# NIT2 Nitrilase 2, Arabidopsis thaliana

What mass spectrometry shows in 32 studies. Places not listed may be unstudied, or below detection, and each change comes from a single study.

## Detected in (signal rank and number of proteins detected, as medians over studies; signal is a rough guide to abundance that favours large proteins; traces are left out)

cell suspension culture: no. 71 of 4800 (1 study)
seed: no. 410 of 4600 (2 studies, 270 to 540)
dry seed: no. 350 of 2800 (1 study)
seedling (Arabidopsis thaliana with Actinacidiphila cocklensis): no. 530 of 2400 (1 study)
cultured cells: no. 650 of 3500 (3 studies, 530 to 1700)
seedling (Arabidopsis thaliana with Actinacidiphila bryophytorum): no. 550 of 2400 (1 study)
root: no. 840 of 4800 (7 studies, 76 to 2500)
seedling: no. 1100 of 4900 (10 studies, middle half 780 to 1900)
whole plant: no. 2200 of 4500 (4 studies, 410 to 3300)
shoot: no. 2800 of 6000 (3 studies, 750 to 3800)

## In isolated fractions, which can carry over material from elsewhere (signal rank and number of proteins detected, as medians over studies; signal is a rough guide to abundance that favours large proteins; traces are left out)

seed, monosomes: no. 300 of 6300 (1 study)
cell suspension culture, soluble fraction: no. 500 of 6000 (1 study)
seed, polysomes: no. 1100 of 5300 (1 study)

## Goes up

imbibed (48 h) vs after-ripened seeds, monosomal fraction — seeds of Arabidopsis thaliana accession Cvi-0 — 2.7× (n=3)
Cvi-0 vs Col-0, imbibed seeds, monosomal fraction — seeds of Arabidopsis thaliana accession Cvi-0 vs seeds of Arabidopsis thaliana accession Col-0 — 14× (n=3)
Cvi-0 vs Col-0, imbibed seeds, polysomal fraction — seeds of Arabidopsis thaliana accession Cvi-0 vs seeds of Arabidopsis thaliana accession Col-0 — 3.8× (n=3)
gun1-101 clpc1 double mutant (20 days) vs wild type (11 days) — seedlings of Arabidopsis thaliana Col-0 — 2.3× (n=3)
150 mM NaCl for 2 days vs untreated, in Col-0 — seedlings of Arabidopsis thaliana Col-0 — 7.6× (n=3)
150 mM NaCl for 2 days vs untreated, in bes1-D — seedlings of Arabidopsis thaliana bes1-D mutant — 4.8× (n=3)
snap33-1 mutant vs wild type — 12-day-old Arabidopsis thaliana seedlings — 2.1× (n=3)
var1-1 mutant vs wild type, under cold stress at 12 °C — whole Arabidopsis thaliana plants — 29× (n=3)
ctu2 mutant vs wild type — shoots of 15-day-old Arabidopsis thaliana seedlings — 1.6× (n=6)
light-grown vs dark-grown — Arabidopsis thaliana cell suspension cultures — 1.6× (n=4)
carbon starvation vs control with carbon — Arabidopsis thaliana Col-0 plants — 42× (n=4)
nitrogen starvation vs control with nitrogen — Arabidopsis thaliana Col-0 plants — 29× (n=4)
carbon starvation vs control with carbon, in atg5 knockout — Arabidopsis thaliana plants — 63× (n=4)
nitrogen starvation vs control with nitrogen, in atg5 knockout — Arabidopsis thaliana plants — 13× (n=4); this study has 4 more such comparisons

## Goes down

phosphate vs phosphate-starved — Arabidopsis thaliana suspension cell cultures — 1.6× (n=4)
phosphite vs phosphate-starved — Arabidopsis thaliana suspension cell cultures — 1.6× (n=4)
G. diazotrophicus PAL5 volatiles (21 days) vs no volatiles — roots of Arabidopsis thaliana seedlings — 1.8× (n=3)
10 mM KNO3 vs 1 mM KNO3, in nlp7 mutant — roots of 11-day-old Arabidopsis thaliana seedlings — 1.6× (n=4)